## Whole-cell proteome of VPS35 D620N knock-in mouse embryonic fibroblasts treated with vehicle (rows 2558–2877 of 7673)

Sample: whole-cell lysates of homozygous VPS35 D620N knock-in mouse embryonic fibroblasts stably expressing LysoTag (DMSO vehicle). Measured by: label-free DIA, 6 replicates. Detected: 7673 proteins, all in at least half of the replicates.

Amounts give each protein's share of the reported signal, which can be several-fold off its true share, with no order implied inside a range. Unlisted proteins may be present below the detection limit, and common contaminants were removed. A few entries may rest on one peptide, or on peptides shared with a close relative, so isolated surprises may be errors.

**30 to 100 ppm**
Iron-sulfur clusters transporter ABCB7, mitochondrial (Abcb7); Palmitoyl-protein thioesterase ABHD10, mitochondrial (Abhd10); Lysosomal acid phosphatase (Acp2); Afadin (Afdn); Mitochondrial inner membrane m-AAA protease component AFG3L1 (Afg3l1); Axin interactor, dorsalization-associated protein (Aida); RNA demethylase ALKBH5 (Alkbh5); Alpha-methylacyl-CoA racemase (Amacr); Anaphase-promoting complex subunit 4 (Anapc4); Serine/threonine-protein phosphatase 6 regulatory ankyrin repeat subunit B (Ankrd44); AP-3 complex subunit delta-1 (Ap3d1).
AP-3 complex subunit mu-1 (Ap3m1); ADP-ribosylation factor GTPase-activating protein 2 (Arfgap2); Rho GTPase-activating protein 21 (Arhgap21); Rho guanine nucleotide exchange factor 17 (Arhgef17); ADP-ribosylation factor-like protein 3 (Arl3); Armadillo repeat-containing X-linked protein 2 (Armcx2); Atlastin-2 (Atl2); Renin receptor (Atp6ap2); Copper-transporting ATPase 1 (Atp7a); ATP synthase mitochondrial F1 complex assembly factor 2 (Atpaf2); Methylglutaconyl-CoA hydratase, mitochondrial (Auh).
BRISC and BRCA1-A complex member 2 (Babam2); BAG family molecular chaperone regulator 1 (Bag1); Branched-chain-amino-acid aminotransferase, cytosolic (Bcat1); Mitochondrial chaperone BCS1 (Bcs1l); BMP-2-inducible protein kinase (Bmp2k); Biorientation of chromosomes in cell division protein 1-like 1 (Bod1l); Bromodomain-containing protein 3 (Brd3); Calpain-1 catalytic subunit (Capn1); Coiled-coil domain-containing protein 167 (Ccdc167); Leukocyte surface antigen CD47 (Cd47); Phosphatidate cytidylyltransferase 2 (Cds2).
Cilia- and flagella-associated protein 20 (Cfap20); Cilia- and flagella-associated protein 54 (Cfap54); Charged multivesicular body protein 2a (Chmp2a); Carbohydrate sulfotransferase 7 (Chst7); Protein capicua homolog (Cic); Protein CIP2A (Cip2a); CLIP-associating protein 2 (Clasp2); Chloride channel CLIC-like protein 1 (Clcc1); Mitochondrial disaggregase (Clpb); Clustered mitochondria protein homolog (Cluh); CCR4-NOT transcription complex subunit 10 (Cnot10).
CCR4-NOT transcription complex subunit 3 (Cnot3); Cytochrome c oxidase assembly factor 7 (Coa7); Conserved oligomeric Golgi complex subunit 1 (Cog1); Catechol O-methyltransferase domain-containing protein 1 (Comtd1); COP9 signalosome complex subunit 7a (Cops7a); Cleavage and polyadenylation specificity factor subunit 1 (Cpsf1); Cleavage and polyadenylation specificity factor subunit 4 (Cpsf4); Cysteine-rich protein 2 (Crip2); Casein kinase II subunit alpha' (Csnk2a2); Cullin-2 (Cul2); Cullin-7 (Cul7).
Protein CASP (Cux1); Pre-mRNA-splicing factor CWC22 homolog (Cwc22); Disabled homolog 2 (Dab2); Death-associated protein kinase 3 (Dapk3); Serine/threonine-protein kinase DCLK2 (Dclk2); Dynactin subunit 3 (Dctn3); Dynactin subunit 4 (Dctn4); DCN1-like protein 5 (Dcun1d5); Putative hydrolase DDAH2 (Ddah2); D-dopachrome decarboxylase (Ddt); ATP-dependent RNA helicase DDX50 (Ddx50).
Probable ATP-dependent RNA helicase DDX52 (Ddx52); D-glutamate cyclase, mitochondrial (Dglucy); Dehydrogenase/reductase SDR family member 7B (Dhrs7b); ATP-dependent RNA helicase DHX33 (Dhx33); Disks large homolog 5 (Dlg5); DnaJ homolog subfamily C member 8 (Dnajc8); Dr1-associated corepressor (Drap1); Cytoplasmic dynein 2 intermediate chain 1 (Dync2i1); Dynein light chain Tctex-type 1 (Dynlt1); Receptor-binding cancer antigen expressed on SiSo cells (Ebag9); Endothelin-converting enzyme 1 (Ece1).
Delta(3,5)-Delta(2,4)-dienoyl-CoA isomerase, mitochondrial (Ech1); Evolutionarily conserved signaling intermediate in Toll pathway, mitochondrial (Ecsit); Epidermal growth factor receptor (Egfr); Translation initiation factor eIF2B subunit delta (Eif2b4); Zinc phosphodiesterase ELAC protein 2 (Elac2); Elongator complex protein 1 (Elp1); Elongator complex protein 3 (Elp3); ER membrane protein complex subunit 6 (Emc6); Ectonucleotide pyrophosphatase/phosphodiesterase family member 1 (Enpp1); Transcription and mRNA export factor ENY2 (Eny2); Erbin (Erbin).
ERI1 exoribonuclease 3 (Eri3); Exosome complex component RRP41 (Exosc4); Protein Noxp20 (Fam114a1); FERM, ARHGEF and pleckstrin domain-containing protein 2 (Farp2); F-box only protein 38 (Fbxo38); Adrenodoxin, mitochondrial (Fdx1); Peptidyl-prolyl cis-trans isomerase FKBP5 (Fkbp5); Forkhead box protein P1 (Foxp1); Ferric-chelate reductase 1 (FRRS1); GDP-fucose protein O-fucosyltransferase 4 (Fut11); UAP56-interacting factor (Fyttd1).
Frizzled-2 (Fzd2); Large ribosomal subunit protein mL64 (Gadd45gip1); Galactocerebrosidase (Galc); Polypeptide N-acetylgalactosaminyltransferase 1 (Galnt1); GTPase-activating protein and VPS9 domain-containing protein 1 (Gapvd1); Growth arrest-specific protein 1 (Gas1); GRIP and coiled-coil domain-containing protein 2 (Gcc2); Glutaryl-CoA dehydrogenase, mitochondrial (Gcdh); Golgi to ER traffic protein 4 homolog (Get4); Vitamin K-dependent gamma-carboxylase (Ggcx); Alpha-galactosidase A (Gla).
Mannose-1-phosphate guanylyltransferase catalytic subunit beta (Gmppb); GMP reductase 2 (Gmpr2); Guanine nucleotide-binding protein subunit beta-4 (Gnb4); Guanine nucleotide-binding protein-like 3-like protein (Gnl3l); Glucosamine-6-phosphate deaminase 1 (Gnpda1); Vesicle transport protein GOT1B (Golt1b); Golgi SNAP receptor complex member 1 (Gosr1); Golgi SNAP receptor complex member 2 (Gosr2); Growth factor receptor-bound protein 7 (Grb7); GTP-binding protein 1 (Gtpbp1); H-2 class I histocompatibility antigen, K-B alpha chain (H2-K1).
HAUS augmin-like complex subunit 7 (Haus7); Histone deacetylase 3 (Hdac3); Lymphocyte-specific helicase (Hells); 3-hydroxyisobutyryl-CoA hydrolase, mitochondrial (Hibch); Adenosine 5'-monophosphoramidase HINT2 (Hint2); Huntingtin-interacting protein 1 (Hip1); High mobility group nucleosome-binding domain-containing protein 5 (Hmgn5); Heparan sulfate 2-O-sulfotransferase 1 (Hs2st1); Estradiol 17-beta-dehydrogenase 11 (Hsd17b11); (3R)-3-hydroxyacyl-CoA dehydrogenase (Hsd17b8); Immediate early response 3-interacting protein 1 (Ier3ip1).
Interleukin-10 receptor subunit beta (Il10rb); Interleukin-17 receptor D (Il17rd); Integrator complex subunit 3 (Ints3); Integral membrane protein 2B (Itm2b); Inositol 1,4,5-trisphosphate receptor-interacting protein-like 2 (Itpripl2); Intersectin-1 (Itsn1); Bifunctional arginine demethylase and lysyl-hydroxylase JMJD6 (Jmjd6); Transcription factor JunB (Junb); BTB/POZ domain-containing adapter for CUL3-mediated RhoA degradation protein 3 (Kctd10); Kinesin-like protein KIF23 (Kif23); Kinesin-like protein KIF2A (Kif2a).
Kinesin light chain 2 (Klc2); Ragulator complex protein LAMTOR4 (Lamtor4); Inner nuclear membrane protein Man1 (Lemd3); DNA ligase 3 (Lig3); Protein LLP homolog (Llph); DISP complex protein LRCH3 (Lrch3); Putative RNA-binding protein Luc7-like 1 (Luc7l); Lymphocyte antigen 6E (Ly6e); LYR motif-containing protein 4 (Lyrm4); Mitotic spindle assembly checkpoint protein MAD1 (Mad1l1); Membrane-associated guanylate kinase, WW and PDZ domain-containing protein 3 (Magi3).
Mitogen-activated protein kinase kinase kinase kinase 4 (Map4k4); MARCKS-related protein (Marcksl1); Mitochondrial antiviral-signaling protein (Mavs); Methyl-CpG-binding protein 2 (Mecp2); Mediator of RNA polymerase II transcription subunit 25 (Med25); Microfibrillar-associated protein 1A (Mfap1a/Mfap1b); Melanoma inhibitory activity protein 2 (Mia2); E3 ubiquitin-protein ligase Midline-1 (Mid1); Corrinoid adenosyltransferase MMAB (Mmab); Double-strand break repair protein MRE11 (Mre11); Large ribosomal subunit protein uL14m (Mrpl14).
Large ribosomal subunit protein bL21m (Mrpl21); Large ribosomal subunit protein bL27m (Mrpl27); Large ribosomal subunit protein uL3m (Mrpl3); Large ribosomal subunit protein mL43 (Mrpl43); Large ribosomal subunit protein uL29m (Mrpl47); Large ribosomal subunit protein mL50 (Mrpl50); Large ribosomal subunit protein mL53 (Mrpl53); Large ribosomal subunit protein mL55 (Mrpl55); Large ribosomal subunit protein mL63 (Mrpl57); Small ribosomal subunit protein mS35 (Mrps35); Ribosome-recycling factor, mitochondrial (Mrrf).
Serine/threonine-protein kinase mTOR (Mtor); Poly(A) RNA polymerase, mitochondrial (Mtpap); Unconventional myosin-XVIIIa (Myo18a); Unconventional myosin-Ie (Myo1e); NGFI-A-binding protein 2 (Nab2); Nucleus accumbens-associated protein 1 (Nacc1); ATP-dependent (S)-NAD(P)H-hydrate dehydratase (Naxd); SH2/SH3 adapter protein Nck1 (Nck1); Nucleoporin NDC1 (Ndc1); Nuclear distribution protein nudE homolog 1 (Nde1); Protein NDRG3 (Ndrg3).
NADH dehydrogenase [ubiquinone] 1 alpha subcomplex subunit 1 (Ndufa1); NADH dehydrogenase [ubiquinone] 1 beta subcomplex subunit 7 (Ndufb7); Adaptin ear-binding coat-associated protein 1 (Necap1); Ribosome biogenesis protein NOP53 (Nop53); Nucleolar protein 9 (Nop9); Neurogenic locus notch homolog protein 2 (Notch2); NPC intracellular cholesterol transporter 1 (Npc1); Nucleobindin-2 (Nucb2); Nucleoredoxin (Nxn); Optic atrophy 3 protein homolog (Opa3); Oxysterol-binding protein-related protein 11 (Osbpl11).
Oxysterol-binding protein-related protein 8 (Osbpl8); Oxysterol-binding protein-related protein 9 (Osbpl9); Protein PALS2 (Pals2); Lymphokine-activated killer T-cell-originated protein kinase (Pbk); Pre-B-cell leukemia transcription factor-interacting protein 1 (Pbxip1); Poly(rC)-binding protein 4 (Pcbp4); Programmed cell death protein 5 (Pdcd5); Pleckstrin homology-like domain family B member 2 (Phldb2); Phytanoyl-CoA hydroxylase-interacting protein (Phyhip); Pleckstrin homology domain-containing family F member 1 (Plekhf1); Plexin-A1 (Plxna1).
Protein PML (Pml); Bifunctional polynucleotide phosphatase/kinase (Pnkp); DNA-directed RNA polymerase I subunit RPA43 (Polr1f); DNA-directed RNA polymerase II subunit RPB7 (Polr2g); Serum paraoxonase/arylesterase 2 (Pon2); Protein phosphatase 1A (Ppm1a); Protein phosphatase 1 regulatory subunit 14B (Ppp1r14b); Protein phosphatase 1 regulatory subunit 7 (Ppp1r7); Serine/threonine-protein phosphatase 2A 65 kDa regulatory subunit A beta isoform (Ppp2r1b); 5'-AMP-activated protein kinase subunit gamma-1 (Prkag1); Protein kinase C delta type (Prkcd).
Protein kinase C iota type (Prkci); Protein arginine N-methyltransferase 3 (Prmt3); Ribose-phosphate pyrophosphokinase 2 (Prps2); Proteasome subunit beta type-8 (Psmb8); Prostaglandin E synthase 2 (Ptges2); Partner of Y14 and mago (Pym1); Uncharacterized protein FLJ45252 homolog (Q6PIU9); UPF0461 protein C5orf24 homolog (Q80X32); Rap1 GTPase-GDP dissociation stimulator 1 (Rap1gds1); RNA-binding protein 7 (Rbm7); RNA-binding protein with multiple splicing 2 (Rbpms2).
Replication factor C subunit 1 (Rfc1); Mitochondrial Rho GTPase 1 (Rhot1); Antiviral innate immune response receptor RIG-I (Rigi); Ribosome production factor 1 (Rpf1); Ras-related GTP-binding protein C (Rragc); Ribosomal RNA-processing protein 8 (Rrp8); Protein Smaug homolog 1 (Samd4a); Small COPII coat GTPase SAR1B (Sar1b); Spliceosome associated factor 3, U4/U6 recycling protein (Sart3); Scavenger receptor class B member 1 (Scarb1); N-terminal kinase-like protein (Scyl1).
Syndecan-4 (Sdc4); Splicing regulator SDE2 (Sde2); Protein transport protein Sec24A (Sec24a); Selenoprotein N (Selenon); Sideroflexin-2 (Sfxn2); Signal-induced proliferation-associated protein 1 (Sipa1); Solute carrier family 12 member 7 (Slc12a7); Neutral amino acid transporter A (Slc1a4); Mitochondrial glutamate carrier 1 (Slc25a22); Long-chain fatty acid transport protein 4 (Slc27a4); Adenosine 3'-phospho 5'-phosphosulfate transporter 1 (Slc35b2).
STE20-like serine/threonine-protein kinase (Slk); Mothers against decapentaplegic homolog 2 (Smad2); Survival motor neuron protein (Smn1); Survival of motor neuron-related-splicing factor 30 (Smndc1); Acid sphingomyelinase-like phosphodiesterase 3b (Smpdl3b); Vacuolar-sorting protein SNF8 (Snf8); Sorting nexin-5 (Snx5); Signal peptide peptidase-like 2A (Sppl2a); SPRY domain-containing protein 7 (Spryd7); Serine palmitoyltransferase 2 (Sptlc2); Splicing regulatory glutamine/lysine-rich protein 1 (Srek1).
Translocon-associated protein subunit beta (Ssr2); Cohesin subunit SA-1 (Stag1); Stimulator of interferon genes protein (Sting1); Syntaxin-binding protein 3 (Stxbp3); Surfeit locus protein 6 (Surf6); Sushi, von Willebrand factor type A, EGF and pentraxin domain-containing protein 1 (Svep1); Switch-associated protein 70 (Swap70); Synaptojanin-2-binding protein (Synj2bp); TBC1 domain family member 2B (Tbc1d2b); Testis-expressed protein 264 homolog (Tex264); Transcription factor A, mitochondrial (Tfam).
Tuftelin-interacting protein 11 (Tfip11); THO complex subunit 3 (Thoc3); THO complex subunit 5 homolog (Thoc5); Thy-1 membrane glycoprotein (Thy1); Cytotoxic granule associated RNA binding protein TIA1 (Tia1); TIP41-like protein (Tiprl); Tight junction protein 2 (Tjp2); Transmembrane 9 superfamily member 1 (Tm9sf1); Transmembrane emp24 domain-containing protein 1 (Tmed1); Transmembrane protein 19 (Tmem19); Transmembrane protein 209 (Tmem209).
Mechanosensitive cation channel TMEM63A (Tmem63a); Transportin-2 (Tnpo2); DNA topoisomerase 2-binding protein 1 (Topbp1); Targeting protein for Xklp2 (Tpx2); Tripartite motif-containing protein 16 (Trim16); E3 ubiquitin-protein ligase TRIM32 (Trim32); Thyroid receptor-interacting protein 6 (Trip6); CCA tRNA nucleotidyltransferase 1, mitochondrial (Trnt1); Zinc finger transcription factor Trps1 (Trps1); Transformation/transcription domain-associated protein (Trrap); Tetratricopeptide repeat protein 1 (Ttc1).
Thymidylate synthase (Tyms); Ubiquitin-like modifier-activating enzyme 6 (Uba6); Ubiquitin-associated domain-containing protein 2 (Ubac2); Ubiquitin-like protein 4A (Ubl4a); UBX domain-containing protein 2B (Ubxn2b); Ufm1-specific protease 2 (Ufsp2); Protein unc-45 homolog A (Unc45a); Netrin receptor UNC5B (Unc5b); Ubiquitin carboxyl-terminal hydrolase 34 (Usp34); Ubiquitin carboxyl-terminal hydrolase 36 (Usp36); Protein VAC14 homolog (Vac14).
Vacuole membrane protein 1 (Vmp1); Vam6/Vps39-like protein (Vps39); Vacuolar protein sorting-associated protein VTA1 homolog (Vta1); Vesicle transport through interaction with t-SNAREs homolog 1A (Vti1a); WASH complex subunit 5 (Washc5); WD repeat-containing protein 48 (Wdr48); WD repeat-containing protein 74 (Wdr74); Pre-mRNA-splicing regulator WTAP (Wtap); Synaptobrevin homolog YKT6 (Ykt6); Zinc finger CCCH domain-containing protein 14 (Zc3h14); Zinc finger protein 638 (Znf638).
Centromere/kinetochore protein zw10 homolog (Zw10).